SF3B6 (Splicing factor 3B subunit 6) in Homo sapiens [Q9Y3B4] (entries 1 to 273 of 819)

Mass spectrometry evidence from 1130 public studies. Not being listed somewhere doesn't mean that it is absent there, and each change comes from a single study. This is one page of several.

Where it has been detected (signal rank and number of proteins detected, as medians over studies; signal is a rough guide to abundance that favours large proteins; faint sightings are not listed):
- HEL cells	rank 330 of 5500 (1 study)
- mobilized peripheral blood CD34+ cells	rank 440 of 8300 (1 study)
- leukemic stem/progenitor cells	rank 430 of 7800 (1 study)
- trophectoderm-like cells	rank 490 of 8600 (1 study)
- IMR-90 cells	rank 460 of 7500 (1 study)
- HMC3 cells	rank 540 of 8100 (2 studies, 530 to 550)
- SK-MEL-147 cells	rank 570 of 8000 (1 study)
- Merkel cell carcinoma xenograft tumor (Homo sapiens with Mus musculus)	rank 670 of 11000 (1 study)
- Flp-In 293 cells	rank 580 of 7700 (1 study)
- HEK293 Flp-In cells	rank 610 of 8400 (1 study)
- teratoma	rank 420 of 3400 (1 study)
- CD4+ T cells	rank 710 of 7700 (2 studies, 310 to 1100)
- BLM cells	rank 710 of 7700 (1 study)
- A431 cells	rank 640 of 6200 (4 studies, 310 to 880)
- aortic smooth muscle cells	rank 600 of 5300 (1 study)
- NCI-H1975 cells	rank 750 of 7900 (1 study)
- TIG-3 cells	rank 700 of 6700 (1 study)
- medulloblastoma tumor	rank 830 of 8300 (1 study)
- colon cancer cells	rank 710 of 6100 (1 study)
- KM12SM cells	rank 750 of 6700 (1 study)
- KM12C cells	rank 770 of 6800 (1 study)
- 143B cells	rank 640 of 4500 (1 study)
- iPSC-derived dopaminergic neurons	rank 890 of 8800 (1 study)
- A2780 cells	rank 760 of 6100 (4 studies, 560 to 1200)
- neural progenitor cells	rank 850 of 7300 (3 studies, 820 to 920)
- placenta barrier model	rank 850 of 7000 (1 study)
- lymphoma cell lines	rank 970 of 9100 (1 study)
- OPM-2 cells	rank 920 of 8100 (1 study)
- LP-1 cells	rank 930 of 8100 (1 study)
- HMy2.C1R cells	rank 900 of 7700 (1 study)
- giant cell tumor of bone cells	rank 910 of 7000 (1 study)
- CD8+ CAR-T cells	rank 890 of 6400 (1 study)
- lung adenocarcinoma cells	rank 950 of 7100 (2 studies, 570 to 1300)
- SEM cells	rank 1000 of 8100 (1 study)
- RH36 cells	rank 750 of 4300 (1 study)
- osteosarcoma cells	rank 980 of 7100 (1 study)
- iPSC-derived midbrain progenitor cells	rank 950 of 6700 (1 study)
- LUHMES cells	rank 800 of 4700 (2 studies, 560 to 1000)
- QBI-293 cells	rank 980 of 7000 (1 study)
- VL-17A cells	rank 940 of 6100 (1 study)
- CD4+ CAR-T cells	rank 860 of 5100 (1 study)
- iPSC-derived endothelial cells	rank 980 of 6700 (1 study)
- SW1990 cells	rank 1000 of 7000 (1 study)
- SK-N-BE(2)-C cells	rank 850 of 4700 (1 study)
- HSC-6 cells	rank 710 of 3200 (1 study)
- H1299 cells	rank 1100 of 7300 (3 studies, 1000 to 1200)
- RD cells	rank 1100 of 7700 (2 studies, 910 to 1300)
- AC16 cells	rank 1000 of 6500 (2 studies, 690 to 1300)
- OVCAR-3 cells	rank 1100 of 7300 (3 studies, 1100 to 2000)
- HSMM-C3 cells	rank 830 of 4100 (1 study)
- SUP-T1 cells	rank 680 of 2700 (2 studies, 560 to 790)
- T-ALL cells	rank 910 of 4800 (2 studies, 840 to 990)
- colon organoids	rank 1200 of 7500 (1 study)
- SW480 cells	rank 1100 of 6700 (8 studies, middle half 840 to 1500)
- HL-60 cells	rank 910 of 4600 (6 studies, 830 to 1900)
- Huh7 cells	rank 1100 of 6900 (13 studies, middle half 750 to 1400)
- induced pluripotent stem cells	rank 1100 of 7000 (20 studies, middle half 970 to 1800)
- neural stem cells	rank 1300 of 8400 (2 studies, 1200 to 1300)
- Jurkat cells	rank 1100 of 6200 (17 studies, middle half 610 to 1400)
- B-ALL cells	rank 590 of 1800 (1 study)
- ChiPS4 cells	rank 860 of 3900 (1 study)
- HAP1 cells	rank 1200 of 7100 (11 studies, middle half 770 to 1800)
- SH-SY5Y cells	rank 1200 of 7100 (15 studies, middle half 1100 to 1600)
- MelJuSo cells	rank 990 of 5000 (2 studies, 510 to 1500)
- Ramos cells	rank 940 of 4500 (5 studies, 770 to 4200)
- amniotic fluid cells	rank 730 of 2700 (1 study)
- NBL-S cells	rank 880 of 3900 (1 study)
- Ishikawa cells	rank 1200 of 6800 (1 study)
- hematopoietic stem cells	rank 840 of 3500 (1 study)
- HEK293T cells	rank 1000 of 5300 (45 studies, middle half 840 to 1800)
- AML cells	rank 1100 of 5800 (4 studies, 540 to 2400)
- T-REx-293 cells	rank 1200 of 7100 (2 studies, 920 to 1500)
- pluripotent stem cells	rank 1100 of 5600 (1 study)
- prostate cancer cells	rank 1200 of 7100 (3 studies, 960 to 1800)
- tonsil	rank 1000 of 5000 (1 study)
- mesenchymal stem cells	rank 1200 of 6300 (3 studies, 1100 to 4500)
- JHOC-5 cells	rank 1200 of 6900 (2 studies, 780 to 1700)
- CHME3 cells	rank 910 of 3800 (1 study)
- SW620 cells	rank 1100 of 5000 (6 studies, 780 to 1800)
- HEK293 cells	rank 1100 of 5900 (48 studies, middle half 850 to 1600)
- pancreas	rank 1200 of 6200 (3 studies, 1200 to 2800)
- BT-20 cells	rank 1200 of 6000 (2 studies, 860 to 1500)
- HCC1937 cells	rank 960 of 4100 (1 study)
- LPS141 cells	rank 1200 of 6600 (1 study)
- HPB-ALL cells	rank 870 of 3200 (1 study)
- EGI-1 cells	rank 1200 of 5800 (1 study)
- T cells	rank 940 of 3700 (7 studies, 610 to 1500)
- SaOS-2 cells	rank 1100 of 5400 (2 studies, 430 to 1800)
- SK-MEL-2 cells	rank 1200 of 6600 (1 study)
- embryonic stem cells	rank 1300 of 7100 (6 studies, 730 to 3200)
- peripheral blood leukemia cells	rank 1200 of 5600 (3 studies, 870 to 1300)
- NT2 cells	rank 1200 of 6100 (2 studies, 980 to 1400)
- Huh1 cells	rank 1200 of 5900 (2 studies, 680 to 1700)
- iPSC-derived cardiomyocyte differentiation culture	rank 1000 of 4400 (1 study)
- brain endothelial cells	rank 1400 of 8500 (1 study)
- proximal tubular epithelial cells	rank 1200 of 6400 (1 study)
- medulloblastoma	rank 1400 of 7700 (2 studies, 800 to 1900)
- U-87 MG cells	rank 1400 of 7900 (2 studies, 960 to 1800)
- pheochromocytoma cells	rank 950 of 3600 (1 study)
- P12-ICHIKAWA cells	rank 910 of 3300 (1 study)
- MOLM-13 cells	rank 1100 of 4800 (4 studies, 770 to 1500)
- glioblastoma primary cells	rank 890 of 3200 (1 study)
- kidney endothelial cells	rank 1500 of 8500 (1 study)
- RMG-1 cells	rank 800 of 2500 (1 study)
- RPMI-8226 cells	rank 1100 of 4900 (3 studies, 890 to 1500)
- CCRF-CEM cells	rank 980 of 3600 (1 study)
- MM.1S cells	rank 1200 of 5600 (8 studies, middle half 1200 to 1600)
- U937 cells	rank 1200 of 5400 (6 studies, 480 to 2900)
- DAOY cells	rank 1300 of 5900 (2 studies, 790 to 1700)
- HCT-15 cells	rank 1300 of 5900 (2 studies, 970 to 1500)
- oral squamous cell carcinoma	rank 1100 of 4600 (1 study)
- LS180 cells	rank 1700 of 11000 (1 study)
- iPSC-derived midbrain dopaminergic neurons	rank 1400 of 6800 (2 studies, 670 to 2100)
- ES-2 cells	rank 1200 of 4800 (1 study)
- PLB-985 cells	rank 1300 of 5900 (1 study)
- BEAS-2B cells	rank 1200 of 5100 (2 studies, 1000 to 1400)
- PSN1 cells	rank 1600 of 8900 (1 study)
- RS4;11 cells	rank 1300 of 5800 (1 study)
- OCI-Ly1 cells	rank 1500 of 7900 (1 study)
- KARPAS-45 cells	rank 980 of 3400 (1 study)
- cardiac endothelial cells	rank 1600 of 8400 (1 study)
- BeWo b30 cells	rank 1100 of 4000 (1 study)
- LOUCY cells	rank 1000 of 3600 (1 study)
- DU145 cells	rank 1300 of 6200 (2 studies, 1200 to 1500)
- NLF cells	rank 1000 of 3600 (1 study)
- HT-29 cells	rank 1500 of 7100 (6 studies, 590 to 2200)
- SK-MEL-28 cells	rank 1400 of 7000 (2 studies, 1100 to 1700)
- HUVEC-CS cells	rank 1300 of 5900 (1 study)
- NT2-D1 cells	rank 1200 of 4800 (1 study)
- lung endothelial cells	rank 1600 of 8500 (1 study)
- 1411H cells	rank 790 of 2100 (1 study)
- SW1463 cells	rank 1600 of 8600 (1 study)
- imBMEP-A cells	rank 1000 of 3500 (1 study)
- EBC-1 cells	rank 1200 of 5000 (2 studies, 580 to 1900)
- ventricular zone	rank 890 of 2600 (1 study)
- Huh7 cells (Homo sapiens with Dengue virus)	rank 750 of 1800 (1 study)
- ALL-SIL cells	rank 1000 of 3300 (1 study)
- glioma stem cells	rank 1500 of 7000 (3 studies, 1100 to 1800)
- MOLT-16 cells	rank 1000 of 3400 (1 study)
- HSB-2 cells	rank 1000 of 3300 (1 study)
- SCC-25 cells	rank 1000 of 3300 (1 study)
- SKM-1 cells	rank 1400 of 6000 (1 study)
- Burkitt lymphoma tumor	rank 1200 of 4900 (1 study)
- Flp-In T-REx 293 cells	rank 1600 of 8300 (1 study)
- HT-1080 cells	rank 1300 of 5000 (5 studies, 710 to 2300)
- liver endothelial cells	rank 1600 of 8400 (1 study)
- RCC4 cells	rank 1400 of 6300 (1 study)
- frontal lobe	rank 960 of 3000 (1 study)
- PL-21 cells	rank 1300 of 5700 (1 study)
- exocrine pancreas	rank 1400 of 5800 (2 studies, 1100 to 1600)
- OMM2.5 cells	rank 1000 of 3400 (1 study)
- H441 cells	rank 1600 of 7600 (3 studies, 540 to 1800)
- HK-2 cells	rank 1200 of 4600 (2 studies, 970 to 1500)
- LS174T cells	rank 1200 of 4700 (2 studies, 1200 to 1300)
- chronic lymphocytic leukemia cells	rank 1100 of 3800 (3 studies, 1100 to 1600)
- peripheral blood AML blasts	rank 1300 of 5500 (1 study)
- IGROV1 cells	rank 1300 of 5200 (1 study)
- HD-MB03 cells	rank 1200 of 4300 (2 studies, 670 to 1700)
- HUVEC	rank 1500 of 6500 (5 studies, 1000 to 2600)
- HEK293A cells	rank 1200 of 4400 (1 study)
- BE(2)-C cells	rank 1400 of 5400 (2 studies, 1200 to 1500)
- U1 cells (Homo sapiens with Human immunodeficiency virus 1)	rank 1500 of 6400 (1 study)
- CD4+CCR6+ T cells	rank 1300 of 5000 (1 study)
- Huh7 cells (Homo sapiens with Zika virus)	rank 780 of 1800 (1 study)
- A549-hACE2 cells	rank 1500 of 6700 (1 study)
- Huh7 xenograft tumor (Homo sapiens with Mus musculus)	rank 1200 of 4400 (1 study)
- PEER cells	rank 1100 of 3400 (1 study)
- K562 cells	rank 1400 of 5900 (21 studies, middle half 950 to 2200)
- SNU-387 cells	rank 1500 of 6300 (2 studies, 740 to 2200)
- SiHa cells (Homo sapiens with Human papillomavirus type 16)	rank 1200 of 3900 (1 study)
- low-density neutrophils	rank 1100 of 3200 (1 study)
- OCI-AML3 cells	rank 1200 of 4300 (3 studies, 1000 to 1700)
- blood outgrowth endothelial cells	rank 1700 of 8300 (1 study)
- Expi293F cells	rank 1100 of 3400 (1 study)
- HMEC-1 cells	rank 1100 of 3300 (1 study)
- EOL-1 cells	rank 1400 of 5900 (1 study)
- SeAx cells	rank 1100 of 3500 (1 study)
- A375R cells	rank 1400 of 5600 (1 study)
- stratum corneum	rank 1100 of 3500 (1 study)
- NIH:OVCAR-3 cells	rank 1300 of 4900 (1 study)
- adipose-derived stem cells	rank 1000 of 3100 (1 study)
- epidermal keratinocytes	rank 1100 of 3400 (2 studies, 980 to 1200)
- breast cell lines	rank 920 of 2300 (1 study)
- HEL92.1.7 cells	rank 1400 of 5800 (1 study)
- peripheral blood leukocytes	rank 1200 of 4100 (1 study)
- COR-L24 cells	rank 1700 of 8500 (1 study)
- A549-hACE2 cells (Homo sapiens with Severe acute respiratory syndrome coronavirus 2)	rank 1600 of 6700 (1 study)
- naive T cells	rank 1400 of 5400 (1 study)
- iPSC-derived cardiomyocytes	rank 1500 of 6000 (7 studies, 790 to 2100)
- kidney organoids	rank 1200 of 3800 (2 studies, 660 to 1700)
- IMR-32 cells	rank 1100 of 3200 (1 study)
- MV4-11 cells	rank 1500 of 6300 (6 studies, 970 to 2300)
- MIA PaCa-2 cells	rank 1400 of 5200 (12 studies, middle half 1100 to 1900)
- NCI-H1650 cells	rank 1100 of 3300 (1 study)
- patient-derived glioblastoma cells	rank 1200 of 4100 (1 study)
- SIG-M5 cells	rank 1500 of 5800 (1 study)
- gastric cancer cell lines	rank 1700 of 7500 (1 study)
- A549-ACE2 cells	rank 1500 of 5700 (3 studies, 1400 to 1700)
- UT-7 cells	rank 1500 of 5900 (1 study)
- memory T cells	rank 1400 of 5500 (1 study)
- cerebral organoids	rank 1400 of 5100 (8 studies, middle half 1200 to 1900)
- MCF-7 cells	rank 1300 of 4600 (30 studies, middle half 1100 to 1700)
- endothelial colony forming cells	rank 1800 of 8300 (1 study)
- NCI-H2030 cells	rank 1500 of 5600 (2 studies, 1200 to 1700)
- embryoid bodies	rank 1700 of 7200 (1 study)
- 293T cells (Homo sapiens with Severe acute respiratory syndrome coronavirus 2)	rank 1700 of 7600 (1 study)
- SK-HEP-1 cells	rank 1200 of 3600 (1 study)
- AGS cells	rank 1400 of 5300 (3 studies, 740 to 1500)
- T2 cells	rank 1400 of 4700 (1 study)
- A375 cells	rank 1500 of 5900 (14 studies, middle half 1000 to 1700)
- H460 cells	rank 1400 of 4800 (2 studies, 1300 to 1500)
- skin organoid epidermis	rank 1700 of 7100 (1 study)
- HepG2 cells	rank 1500 of 6000 (20 studies, middle half 1300 to 1900)
- MM6 cells	rank 1500 of 5900 (1 study)
- OE33 cells	rank 1400 of 4600 (2 studies, 1300 to 1400)
- U2OS cells	rank 1500 of 5900 (16 studies, middle half 1100 to 2300)
- ME-1 cells	rank 1500 of 5800 (1 study)
- hTERT RPE-1 cells	rank 1700 of 7100 (3 studies, 1200 to 3400)
- NCI-H660 cells	rank 2000 of 9500 (1 study)
- bile duct	rank 1400 of 4600 (1 study)
- microglia	rank 1700 of 7200 (1 study)
- N/TERT-1 keratinocytes	rank 1700 of 6900 (1 study)
- A549 cells (Homo sapiens with Severe acute respiratory syndrome coronavirus 2)	rank 1400 of 4500 (3 studies, 1300 to 4000)
- MRC-5 cells	rank 1400 of 4700 (2 studies, 810 to 2000)
- Panc-1 cells	rank 1600 of 6200 (6 studies, 1300 to 2100)
- neuroblastoma cells	rank 1100 of 2700 (2 studies, 520 to 1600)
- iPS cells	rank 1200 of 3400 (5 studies, 860 to 1300)
- iPSC-derived neurons	rank 1700 of 6800 (6 studies, 660 to 2500)
- colorectal tumor	rank 1600 of 6100 (3 studies, 900 to 2300)
- jejunal enteroids	rank 1700 of 6700 (1 study)
- C1R cells	rank 970 of 2200 (1 study)
- PC-3 cells	rank 1800 of 7500 (5 studies, 380 to 2600)
- T24 cells	rank 1600 of 5700 (3 studies, 1500 to 1900)
- NCI-H292 cells	rank 1600 of 6000 (1 study)
- AMO-1 cells	rank 1300 of 3900 (2 studies, 1100 to 1500)
- ECRF24 cells	rank 1200 of 3300 (1 study)
- hESC-derived organoids	rank 1800 of 7200 (1 study)
- Huh7 cells (Homo sapiens with Poliovirus)	rank 880 of 1800 (1 study)
- Hep3B2.1-7 cells	rank 1700 of 6600 (1 study)
- skin tumor	rank 1700 of 6500 (1 study)
- SET-2 cells	rank 1600 of 5900 (1 study)
- JeKo-1 cells	rank 1600 of 5500 (1 study)
- 293T cells	rank 1500 of 5400 (2 studies, 1300 to 1800)
- iPSC-derived podocytes	rank 1200 of 3400 (1 study)
- HCT116 cells	rank 1500 of 5300 (33 studies, middle half 1200 to 2000)
- A549 cells (Homo sapiens with Influenza A virus)	rank 1800 of 7100 (4 studies, 1000 to 2700)
- ACHN cells	rank 1200 of 3400 (1 study)
- diffuse intrinsic pontine glioma cells	rank 1100 of 2600 (1 study)
- Huh-7 Lunet cells	rank 1100 of 2700 (1 study)
- MAST109 cells	rank 2000 of 8700 (1 study)
- RPE1 cells	rank 1400 of 4600 (3 studies, 1100 to 1600)
- stem cell-derived cerebral organoids	rank 1600 of 5600 (1 study)
- BT-474 cells	rank 1600 of 6100 (3 studies, 1600 to 1700)
- cancer cell lines	rank 1800 of 6900 (2 studies, 1600 to 1900)
- Caki-2 cells	rank 1200 of 3300 (1 study)
- KG-1a cells	rank 1600 of 6000 (1 study)
- pancreatic cancer cells	rank 1700 of 6300 (3 studies, 1200 to 1800)
- prostate cancer organoids	rank 1800 of 7100 (1 study)
- intestinal organoid monolayers (Homo sapiens with microbial community)	rank 1700 of 6300 (1 study)
- bronchial epithelial cells	rank 1100 of 2700 (2 studies, 660 to 1600)
- MFM223 and MDA-MB-231 cells	rank 1800 of 6900 (1 study)
- RKO cells	rank 1500 of 5200 (7 studies, 1000 to 2000)
- SW48 cells	rank 1200 of 3400 (1 study)
- ML-2 cells	rank 1600 of 5800 (1 study)
- SK-N-BE(2) cells	rank 1700 of 6600 (2 studies)
- VCaP cells	rank 1700 of 6300 (2 studies, 780 to 2600)
- liver metastasis	rank 1800 of 7000 (1 study)
- retina	rank 1400 of 4100 (2 studies, 1300 to 1400)
- VM-Cub-1 cells	rank 1000 of 2400 (1 study)
- nasal epithelium ALI culture	rank 1400 of 4300 (1 study)
- OCI-AML5 cells	rank 1600 of 5900 (1 study)
- CuFi-5 cells	rank 1300 of 3700 (1 study)
- cardiac organoids	rank 1600 of 5200 (2 studies, 1200 to 1900)